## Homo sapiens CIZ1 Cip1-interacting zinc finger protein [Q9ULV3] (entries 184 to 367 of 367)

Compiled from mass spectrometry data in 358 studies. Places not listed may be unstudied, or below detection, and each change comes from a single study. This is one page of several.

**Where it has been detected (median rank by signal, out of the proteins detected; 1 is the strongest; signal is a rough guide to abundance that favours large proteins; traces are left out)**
* LNCaP cells: #5200 of 7800 (2 studies, 4400 to 6100)
* head and neck squamous cell carcinoma tumor: #5700 of 9200 (1 study)
* LS1034 cells: #5300 of 7900 (1 study)
* OPM-2 cells: #5400 of 8100 (1 study)
* NCI-H660 cells: #5900 of 9500 (1 study)
* cultured cancer cells: #5700 of 8300 (1 study)
* COR-L24 cells: #5800 of 8500 (1 study)
* HUVEC: #6000 of 8900 (2 studies, 5700 to 6200)

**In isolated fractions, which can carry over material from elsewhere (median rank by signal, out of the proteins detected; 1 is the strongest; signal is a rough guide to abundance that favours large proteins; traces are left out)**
* HEK293F cells, nucleus: #830 of 5100 (1 study)
* HEK293 cells, chromatin: #1000 of 4500 (1 study)
* fibroblasts, nucleus (Homo sapiens with Murine respirovirus): #1300 of 6600 (1 study)
* HEK293 cells, nucleoplasm: #1000 of 4000 (1 study)
* Huh7 cells, nucleus: #1000 of 4200 (1 study)
* fibroblasts, nucleus: #1300 of 6600 (1 study)

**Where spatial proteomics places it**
* nucleus: NCI-H1568 cells, NCI-H1975 cells, NCI-H2009 cells, NCI-H727 cells, Flp-In 293 cells, U2OS cells, iNeurons

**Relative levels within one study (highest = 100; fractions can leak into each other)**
* SUM149PT cells 100, MDA-MB-157 cells 85, CAL-51 cells 80, MCF7 cells 80, down to HCC38 cells 52
* RKO cells 100, HT-29 cells 28, induced pluripotent stem cells 26
* HEK293T cells 100, RPE1 cells 69, HCT116 cells 59, U2OS cells 40
* K562 cells 100, SK-MEL-147 cells 97, LPS141 cells 89, Jurkat cells 62, down to A431 cells 32
* GIN8 cells 100, GIN31 cells 84, GIN28 cells 36
* fractions of neural stem cells: nucleus 100, whole 25, cytosol 10

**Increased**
* doxycycline-induced EWSR1-FLI1 knockdown vs untreated, in human A673 Ewing sarcoma cells with doxycycline-inducible EWSR1-FLI1 shRNA: 2× (n=3)
* embryoid bodies vs iPSCs, in embryoid bodies differentiated from human hi12 iPSCs vs human hi12 induced pluripotent stem cells: 1.3× (n=3)
* Httex1 72Q vs Httex1 16Q, in urea-soluble insoluble fraction of human HEK293 cells transfected with huntingtin exon 1 constructs: 1.7× (n=3)
* POMGNT1 knockout vs wild type, in human HEK293T cells: 1.5× (n=5)
* cPDS vs untreated, in human HEK293T cells: 1.6× (n=5)
* day 11 vs day 7 of culture, in human hematopoietic stem cells cultured ex vivo: 4.2× (n=4)
* MG132 (from 2 h after infection) vs no MG132, in vaccinia virus infection at 12 h, in human HFFF-TERT fibroblasts: 1.4× (n=3)
* day 3 vs day 0 of doxycycline-induced NGN3 differentiation, in human NGN3-inducible iPSC-derived neurons (NGN3m line) differentiated in culture: quantified only in Day 3 (n=3)
* day 5 vs day 0 of doxycycline-induced NGN3 differentiation, in human NGN3-inducible iPSC-derived neurons (NGN3m line) differentiated in culture: quantified only in Day 5 (n=3)
* activation for 6 h vs unstimulated, in human Jurkat T cells: 1.6× (n=3)
* co-culture with neural progenitor cells vs spheroids alone, in human MCF-7 breast cancer cells FACS-sorted from 3D spheroids: 3.2× (n=4)
* 2 days after wounding vs 1 day after wounding, in full-thickness skin biopsies from leg wounds of healthy older adults: 1.5× (n=14)
* 8 days vs 0 min of differentiation, in human pluripotent stem cells differentiating into cerebral organoids: 1.3× (n=4)
* doxycycline-induced EWSR1-FLI1 knockdown vs untreated, in human TC-32 Ewing sarcoma cells with doxycycline-inducible EWSR1-FLI1 shRNA: 1.8× (n=3)
* 2-bromopalmitate vs DMSO vehicle, in PMA-differentiated human THP-1 macrophages stimulated with LPS and IFNγ for 3 h: 3.6× (n=3)
* 2% DMSO vs N2B27 medium without DMSO, in human naive pluripotent stem cells differentiated in 2D culture toward trophectoderm: 1.6×

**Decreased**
* 6 Gy irradiation (48 h) vs untreated, in PBRM1 knockout cells, in human 1BR3-hTERT immortalized fibroblasts: 1.6× (n=2)
* PeS-9 (4 µM, 48 h) vs DMSO vehicle, in human 22Rv1 prostate cancer cells: 1.6× (n=3)
* riboflavin-deficient vs 1 µM riboflavin medium, 144 h, in human A375 melanoma cells: 1.6× (n=5)
* bleomycin (60 ug/mL, 72 h) vs DMSO control, in human A549 lung adenocarcinoma cells: 1.9× (n=5)
* SARS-CoV-2 infection (24 h) vs mock, in human A549-ACE2 cells: 2× (n=4)
* tubercidin vs DMSO, SARS-CoV-2 infected, in human A549-ACE2 cells: quantified only in SARS-CoV-2 DMSO (n=4)
* EBV infection (7 days) vs uninfected, in primary B cells isolated from human peripheral blood and cultured: 1.3× (n=3)
* EBV infection (14 days) vs uninfected, in primary B cells isolated from human peripheral blood and cultured: 1.3× (n=3)
* cortical organoids (BrainPhys medium) vs undifferentiated iPSCs, in 10-week cortical organoids differentiated from human induced pluripotent stem cells vs human induced pluripotent stem cells (UCLiOO017-A-1 line): 2× (n=3)
* menadione vs untreated, in human DU145 prostate cancer cells: 1.8× (n=4)
* orthochromatic stage vs polychromatophilic stage, in FACS-sorted erythroid cells from in vitro differentiation of human CD34+ hematopoietic stem and progenitor cells: 2× (n=4)
* 5 µM FRB44 vs untreated, in patient-derived GNS166 glioma stem cells cultured as adherent neural stem cell cultures: 1.9× (n=4)
* 5 µM FRB56 vs untreated, in patient-derived GNS166 glioma stem cells cultured as adherent neural stem cell cultures: 1.9× (n=4)
* gefitinib-resistant HCC827/GR vs parental HCC827, in human HCC827 lung adenocarcinoma cells: 1.7× (n=3)
* auxin-induced UPF1 depletion (24 h) vs DMSO, in human HCT116 cells with auxin-inducible degron-tagged UPF1: 1.6× (n=4)
* doxycycline induction of GFP-TDP-43 wild type vs uninduced, in human HEK-293 cells with a doxycycline-inducible GFP-TDP-43 wild type transgene: 2.3× (n=4)
* hypoxia (1% O2, 1 week) vs normoxia (21% O2), in human HEK293 wild-type cells: 1.6× (n=3)
* 14 days on 3D PDMS scaffolds vs day 0, in CD34-positive hematopoietic stem cells from mobilized peripheral blood of healthy donors, expanded in vitro: 1.6× (n=4)
* PNPLA3-I148M vs wild-type PNPLA3, both treated with oleic acid for 16 h, in human Hep3B hepatoma cells with endogenous PNPLA3 (HiBiT-tagged): 1.3× (n=8)
* MVA infection with cytosine arabinoside (18 h) vs mock-infected, in human HFFF-TERT telomerase-immortalised foreskin fibroblasts: 2.1× (n=2)
* PSTK knockout vs wild type, both treated with BSO, in human HT-1080 cells: 3.1× (n=5)
* PHD2 and GSTP1 double knockout vs control, in human HT29 colorectal cancer cells: 1.9× (n=3)
* replicative senescent vs proliferative, in NP-40-insoluble fraction of human IMR90 lung fibroblasts: 1.6× (n=4)
* replicative senescent vs proliferative, both ATP-supplemented, in NP-40-insoluble fraction of human IMR90 lung fibroblasts: 1.9× (n=4)
* replicative senescent vs proliferative, in NP-40-soluble fraction of human IMR90 lung fibroblasts: 1.6× (n=4)
* replicative senescent vs proliferative, both ATP-supplemented, in NP-40-soluble fraction of human IMR90 lung fibroblasts: 1.6× (n=4)
* replicative senescent vs proliferative, in total lysate of human IMR90 lung fibroblasts: 1.8× (n=4)
* Inflachromene (5 days) vs untreated, in proliferative early-passage human IMR90 lung fibroblasts: 2.4× (n=3)
* DMAG-17 (3 days) vs untreated, in proliferative early-passage human IMR90 lung fibroblasts: 2× (n=3)
* serum starvation (0.01% FBS, 1 day) vs complete medium, in proliferative early-passage human IMR90 lung fibroblasts: 1.9× (n=3)
* replicative senescence vs proliferative cells, in human IMR90 lung fibroblasts: 1.6× (n=4)
* induced hepatocytes vs iPSCs, both control, in induced hepatocytes differentiated from human iPSCs in culture vs human induced pluripotent stem cells: 2× (n=5)
* day 60 vs day 5 of maturation, cTnC D65A mutant, in human iPSC-derived cardiomyocytes: quantified only in D65A day 5 (n=3)
* day 21 of neuronal differentiation vs undifferentiated iPSCs, in human KOLF2.1J iPSCs differentiated into neurons in culture: 1.5× (n=5)
* day 28 of neuronal differentiation vs undifferentiated iPSCs, in human KOLF2.1J iPSCs differentiated into neurons in culture: 1.9× (n=5)
* day 4 of differentiation vs day 0 iPSCs, in human Ff-I01 iPSCs differentiated into hepatocyte-like cells in 2D culture: 1.7× (n=2)
* day 9 of differentiation vs day 0 iPSCs, in human Ff-I01 iPSCs differentiated into hepatocyte-like cells in 2D culture: 1.4× (n=3)
* day 11 of differentiation vs day 0 iPSCs, in human Ff-I01 iPSCs differentiated into hepatocyte-like cells in 2D culture: 1.5× (n=3)
* day 13 of differentiation vs day 0 iPSCs, in human Ff-I01 iPSCs differentiated into hepatocyte-like cells in 2D culture: 1.9× (n=3); this study has 2 more such comparisons
* differentiation day 3 (72 h) vs proliferating myoblasts (day -1), in immortalized human KM155C25 skeletal muscle satellite cells: 1.4× (n=3)
* differentiation day 4 (96 h) vs proliferating myoblasts (day -1), in immortalized human KM155C25 skeletal muscle satellite cells: 1.5× (n=3)
* 10 nM R1881 vs ethanol vehicle, in human LNCaP cells grown in charcoal-stripped serum medium: 1.7× (n=3)
* STARD7 shRNA knockdown vs control shRNA, in human MCF7 breast cancer cells: 1.5× (n=3)
* CD44 siRNA knockdown vs control, in human MDA-MB-231 breast cancer cells: 1.3× (n=3)
* palbociclib (7 days) vs DMSO, in serum-containing medium, in human MDA-MB-231 breast cancer cells: 1.9× (n=2)
* palbociclib (7 days) vs DMSO, serum-free medium for the last 24 h, in human MDA-MB-231 breast cancer cells: 1.8× (n=3)
* E14 (1 µM, 18 h) vs DMSO, in human MM.1S multiple myeloma cells: 1.5× (n=4)
* wheldone (1 µM, 24 h) vs DMSO, in human OV231 ovarian cancer cells: 1.5× (n=3)
* RMC-7977 (168 h) vs DMSO, in human PANC-1 pancreatic cancer cells: 1.8× (n=3)
* day 59 duct-like organoids vs day 13 pancreatic progenitors, in pancreatic cells differentiated in vitro from human embryonic stem cell line HUES8: 1.6× (n=3)
* PC3 prostate cancer cells vs benign RWPE-1 cells, both in MEM, in human PC3 prostate cancer cells vs human RWPE-1 benign prostate epithelial cells: 1.9× (n=3)
* compound T (48 h) vs DMSO, in human PC3 cells: 2.1× (n=3)
* day 8 vs day 0 of neuronal induction, 2D culture, in human ReNcell neural stem cells differentiated into neurons: 1.3× (n=2)
* day 18 vs day 0 of neuronal induction, 3D culture, in human ReNcell neural stem cells differentiated into neurons: 1.6× (n=2)
* CTCF degradation by IAA (48 h) vs untreated, in human SEM B-cell acute lymphoblastic leukemia cells carrying an auxin-inducible degron on CTCF: 1.5× (n=3)
* differentiation for 10 days vs undifferentiated, wild type, in human SH-SY5Y neuroblastoma cells: 1.9× (n=3)
* 10-fold excess cysteine vs complete medium (24 h), in human SKBR3 cells: 1.5× (n=3)
* VZV infection (48 h) vs uninfected, in human SK-N-BE2 neuroblastoma cells: 1.6× (n=12)
* hypoxia vs normoxia, both at pH 7.4, in human SW1222 colorectal cancer cells: 1.7× (n=3)
* hypoxia vs normoxia, both at pH 6.4, in human SW1222 colorectal cancer cells: 2.6× (n=3)
* acidic pH 6.4 vs pH 7.4, both in hypoxia, in human SW1222 colorectal cancer cells: 1.9× (n=3)
* Semliki Forest virus infection vs mock, in human THP-1 cells: 1.6× (n=4)
* MVA infection (12 h) vs mock-infected (12 h), in PMA-differentiated human THP-1 macrophages: 1.8× (n=2)
* MVA infection with cytosine arabinoside (12 h) vs mock-infected (12 h), in PMA-differentiated human THP-1 macrophages: 1.8× (n=2)
* heat-inactivated MVA (12 h) vs mock-infected (12 h), in PMA-differentiated human THP-1 macrophages: 1.4× (n=2)
* temozolomide for 6 days vs untreated, in human U251 glioblastoma cells under continuous temozolomide treatment: 1.6× (n=5)
* EL133 vs DMSO, in human U2OS cells: 1.6× (n=4)
* EL133 vs Bardoxolone, in human U2OS cells: 1.6× (n=4)
* 1 nM R1881 for 28 h vs DMSO, in human VCaP prostate cancer cells after 2 days in hormone-deprived medium: 1.6× (n=3)
* aging vs control, in human WI-38 fibroblast cells: 2.4×
* miR-141 overexpression vs scrambled control, in human WPMY-1 prostate stromal cells: 2× (n=3)

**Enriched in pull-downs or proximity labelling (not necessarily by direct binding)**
* BirA*-TLK2 pull-down vs BirA* alone, in streptavidin pull-downs of biotinylated proteins from human AD-293 cells transiently expressing BirA* fusions, grown with biotin: 4.3× (n=9)
* XIST RNA FISH+ labeling vs control, in streptavidin pull-downs of biotinylated proteins from fixed human cultured cells: 17× (n=3)
* PLK1-3HA pull-down vs control pull-down, in anti-HA pull-downs from human cultured cells arrested in mitosis with nocodazole and treated with BI-2536: 7.5× (n=6)
* anti-IGF2BP3 pull-down vs control IgG, DMSO vehicle, in anti-IGF2BP3 or control IgG immunoprecipitates from human HCT116 cells: 25× (n=3)
* anti-IGF2BP3 pull-down vs control IgG, tunicamycin, in anti-IGF2BP3 or control IgG immunoprecipitates from human HCT116 cells: 26× (n=3)
* anti-IGF2BP3 pull-down with RNase wash vs control IgG, DMSO vehicle, in anti-IGF2BP3 or control IgG immunoprecipitates from human HCT116 cells: 24× (n=3)
* EPOP C-terminal mutant pull-down vs GFP alone, in anti-FLAG pull-downs from human HEK293 cells stably expressing FLAG-HA-EPOP vs anti-FLAG pull-downs from human HEK293 cells stably expressing FLAG-HA-GFP: quantified only in EPOP Cterm mutant (n=4)
* BirA*Flag-tLT330 pull-down vs BirA*Flag alone, in streptavidin pull-downs from human HEK293 cells: 3.1× (n=3)
* tLT330-BirA*Flag pull-down vs BirA*Flag alone, in streptavidin pull-downs from human HEK293 cells: 10× (n=3)
* anti-CCT3 IP vs mock IgG IP, nuclear fraction, in pull-downs from the nuclear fraction of DSP-crosslinked human HEK293-F cells: quantified only in nucleus CCT3 (n=4)
* organic solvent extraction followed by Ti4+-IMAC capture vs total cell lysate, in human 293T cells: 42× (n=3)
* organic solvent extraction of cross-linked nucleic acid-protein complexes vs total cell lysate, in human 293T cells: 11× (n=3)
* GFP-TRIB3 pull-down vs GFP alone, in anti-GFP pull-downs from human HEK293T cells transiently expressing GFP-fusion proteins: 7.2× (n=3)
* GFP-TRIB3 C-terminal deletion pull-down vs GFP alone, in anti-GFP pull-downs from human HEK293T cells transiently expressing GFP-fusion proteins: 12× (n=3)
* BioID-Myc-EYA4 pull-down vs BioID-Myc alone, in streptavidin pull-downs of biotinylated proteins from human HEK293T cells expressing BioID-Myc constructs: 16× (n=4)
* TurboID-FOXN4 pull-down vs TurboID alone, in streptavidin pull-downs from human 293T cells expressing TurboID: 6.5× (n=3)
* anti-NOP14 pull-down vs isotype IgG control, DMSO-treated cells, in antibody pull-downs from DSSO-crosslinked human Jurkat cells: quantified only in NOP14 Ab, DMSO (n=4)
* anti-NOP14 pull-down vs isotype IgG control, cells treated with 10 nM vioprolide A, in antibody pull-downs from DSSO-crosslinked human Jurkat cells: quantified only in NOP14 Ab, VioA (n=4)
* C/EBPα p42-BirA vs BirA alone, in neutravidin pull-downs of biotinylated proteins from human NB4 cells expressing BirA ligase: 3.4× (n=8)
* CHD1 pull-down vs IgG control, in anti-CHD1 RIME pull-downs of cross-linked chromatin from human prostate cancer cells vs anti-IgG RIME pull-downs of cross-linked chromatin from human prostate cancer cells: quantified only in CHD1 IP (n=2)
* anti-SUMO2/3 IP vs control IgG IP, in wild-type cells, in immunoprecipitates from human U2OS cells: quantified only in WT SUMO2/3 IP (n=3)
* anti-SUMO2/3 IP vs control IgG IP, in SENP3 knockout cells, in immunoprecipitates from human U2OS cells: quantified only in KO SUMO2/3 IP (n=3)
* MCL1 pull-down vs control IgG, in control siRNA cells, in immunoprecipitates from human U2OS cells: quantified only in MCL1 IP, control siRNA (n=3)
* MCL1 pull-down vs control IgG, in HUWE1 siRNA cells, in immunoprecipitates from human U2OS cells: quantified only in MCL1 IP, HUWE1 knockdown (n=3)
* SUMO2/3 pull-down vs IgG control pull-down, vehicle-treated, in RIME chromatin pull-downs from human VCaP cells: quantified only in SUMO DMSO vehicle (n=3)

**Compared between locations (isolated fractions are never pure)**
* nucleus vs cytosol, resting cells, in Homo sapiens CD4+ T cells: 7.4× higher (n=3)
* nucleus vs cytoplasm in mock-infected cells, in Homo sapiens cultured cells: 35× higher (n=4)
* nuclear vs cytoplasmic fraction, mock-infected, in Homo sapiens foreskin fibroblasts: quantified only in Nucleus mock (n=3)
* nuclear fraction vs cytoplasmic fraction, in Homo sapiens HEK293F cells: 27× higher (n=4)
* HepG2 cells vs PH5CH hepatocytes, in Homo sapiens: 1.8× lower (n=3)
* HLE cells vs PH5CH hepatocytes, in Homo sapiens: 1.7× lower (n=3)
* nucleus vs whole cell input, in human neural stem cells: 3.7× higher (n=4)
* nucleus vs cytosol, in human neural stem cells: 8.7× higher (n=4)
* PC3 vs 22RV1 cells, both vehicle controls in full medium, in Homo sapiens: 2.4× lower (n=2)
* RKO cells vs iPSCs, in Homo sapiens: 3.8× higher (n=3)

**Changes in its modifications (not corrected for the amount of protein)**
* S189 phosphorylation (Q9ULV3): 30 min anti-IgM stimulation vs unstimulated, both with DMSO solvent, in human BL-2 Burkitt lymphoma cells: 1.7× higher (n=2)
* S198 phosphorylation (Q9ULV3): 30 min anti-IgM stimulation vs unstimulated, both with DMSO solvent, in human BL-2 Burkitt lymphoma cells: 3.2× higher (n=2)
* S198 phosphorylation (Q9ULV3): copanlisib plus subasumstat (24 h) vs vehicle control (24 h), in human pancreatic ductal adenocarcinoma cells: 2.9× higher (n=3)
* S198 phosphorylation (Q9ULV3): SCF (30 min) vs untreated, in human skin-derived mast cells cultured from skin: quantified only in SCF 30 min (n=3)
* S198 phosphorylation (Q9ULV3): SCF (30 min) vs untreated, in human skin-derived mast cells cultured from foreskin tissue: quantified only in SCF 30 min (n=3)
* S264 phosphorylation (Q9ULV3): copanlisib plus subasumstat (24 h) vs vehicle control (24 h), in human pancreatic ductal adenocarcinoma cells: 2.2× higher (n=3)
* S265 phosphorylation (Q9ULV3): copanlisib plus subasumstat (24 h) vs vehicle control (24 h), in human pancreatic ductal adenocarcinoma cells: 4.2× higher (n=3)
* S350 phosphorylation (Q9ULV3): 4 days vs 0 min of differentiation, in human pluripotent stem cells differentiating into cerebral organoids: 1.4× higher (n=4)
* S350 phosphorylation (Q9ULV3): 8 days vs 0 min of differentiation, in human pluripotent stem cells differentiating into cerebral organoids: 1.4× higher (n=4)
* S350 phosphorylation (Q9ULV3): LB-100 (4 µM, 12 h) vs untreated, in human SW-480 colorectal adenocarcinoma cells: quantified only in untreated (n=4)
* S350 phosphorylation (Q9ULV3): 10 µM L41 (72 h) vs untreated, in human U251 glioblastoma cells: 1.5× higher (n=4)
* S838 phosphorylation (Q9ULV3): 10% serum (10 min) vs untreated, in human DLD-1 cells: 1.6× lower (n=4)
* S838 phosphorylation (Q9ULV3): MRTX1257 (24 h) vs DMSO, in human NCI-H358 lung cancer cells: 1.7× lower (n=4)
* S838 phosphorylation (Q9ULV3): 10% serum (10 min) vs untreated, in human HepG2 cells: 6.4× lower (n=4)
* S838 phosphorylation (Q9ULV3): MRTX1257 (24 h) vs DMSO, in human MIA PaCa-2 pancreatic cancer cells: 1.8× lower (n=4)
* S838 phosphorylation (Q9ULV3): USP7 inhibitor (4 h) vs untreated, in human retinal pigment epithelial cells: 1.5× lower (n=2)
* S838 phosphorylation (Q9ULV3): okadaic acid vs untreated, in human retinal pigment epithelial cells: 1.5× lower (n=3)
* S838 phosphorylation (Q9ULV3): LB-100 (4 µM, 12 h) vs untreated, in human SW-480 colorectal adenocarcinoma cells: 1.6× lower (n=4)
* S838 phosphorylation (Q9ULV3): MRTX1257 (24 h) vs DMSO, in human SW837 colorectal cancer cells: 1.7× lower (n=4)
* S845 phosphorylation (Q9ULV3): DYRK1B-SFB overexpression (doxycycline, 36 h) vs DYRK1B control line, in human RPE1 epithelial cells: 1.5× lower (n=2)
* S868 phosphorylation (Q9ULV3): copanlisib plus subasumstat (24 h) vs vehicle control (24 h), in human pancreatic ductal adenocarcinoma cells: 1.9× higher (n=3)
* T192 phosphorylation (Q9ULV3): copanlisib plus subasumstat (24 h) vs vehicle control (24 h), in human pancreatic ductal adenocarcinoma cells: 18× higher (n=3)
* T225 phosphorylation (Q9ULV3): copanlisib plus subasumstat (24 h) vs vehicle control (24 h), in human pancreatic ductal adenocarcinoma cells: 2.3× higher (n=3)
* T244 phosphorylation (Q9ULV3): hypoxia and glucose deprivation vs normoxia and glucose-replete, in human 5637 bladder cancer cells: quantified only in 5637 normoxia (n=3)
* T244 phosphorylation (Q9ULV3): MRTX1257 (24 h) vs DMSO, in human NCI-H358 lung cancer cells: 1.4× higher (n=4)
* T244 phosphorylation (Q9ULV3): copanlisib plus subasumstat (24 h) vs vehicle control (24 h), in human pancreatic ductal adenocarcinoma cells: 2.6× higher (n=3)
* T244 phosphorylation (Q9ULV3): 2 µM rosiglitazone vs solvent control, in differentiated human SGBS adipocytes at day 12: 2.6× lower (n=4)
* T295 phosphorylation (Q9ULV3): 10% serum (10 min) vs untreated, in human cardiac myocytes (HCM) in culture: 5.1× lower (n=4)
* T295 phosphorylation (Q9ULV3): copanlisib plus subasumstat (24 h) vs vehicle control (24 h), in human pancreatic ductal adenocarcinoma cells: 3.8× higher (n=3)
* T295 phosphorylation (Q9ULV3): DYRK1A(WT)-SFB overexpression vs parental, in human RPE-1 retinal pigment epithelial cells: quantified only in parental (n=4)
* T567 phosphorylation (Q9ULV3): 30 min anti-IgM stimulation vs unstimulated, both with DMSO solvent, in human BL-2 Burkitt lymphoma cells: 1.7× higher (n=2)
* T567 phosphorylation (Q9ULV3): 10% serum (10 min) vs untreated, in human BT-474 cells: 3.5× higher (n=4)
* T567 phosphorylation (Q9ULV3): 10% serum (10 min) vs untreated, in human cardiac myocytes (HCM) in culture: 49× higher (n=4)
* T567 phosphorylation (Q9ULV3): 10% serum (10 min) vs untreated, in human DLD-1 cells: 6.7× higher (n=4)
* T567 phosphorylation (Q9ULV3): 10% serum (10 min) vs untreated, in human HaCaT cells: 8.5× higher (n=4)
* T567 phosphorylation (Q9ULV3): 10% serum (10 min) vs untreated, in human MIA PaCa-2 cells: 2× higher (n=4)
* T567 phosphorylation (Q9ULV3): 10% serum (10 min) vs untreated, in human ML-1 cells: 6.1× higher (n=4)
* T567 phosphorylation (Q9ULV3): copanlisib plus subasumstat (24 h) vs vehicle control (24 h), in human pancreatic ductal adenocarcinoma cells: 2.6× higher (n=3)
* T840 phosphorylation (Q9ULV3): DYRK1A(WT)-SFB overexpression vs parental, in human RPE-1 retinal pigment epithelial cells: 9.5× lower (n=4)
* T840 phosphorylation (Q9ULV3): kinase-dead DYRK1A(K188R)-SFB vs wild-type DYRK1A-SFB overexpression, in human RPE-1 retinal pigment epithelial cells: 8.7× higher (n=4)
* T876 phosphorylation (Q9ULV3): 30 min anti-IgM stimulation vs unstimulated, both with DMSO solvent, in human BL-2 Burkitt lymphoma cells: 2.6× lower (n=2)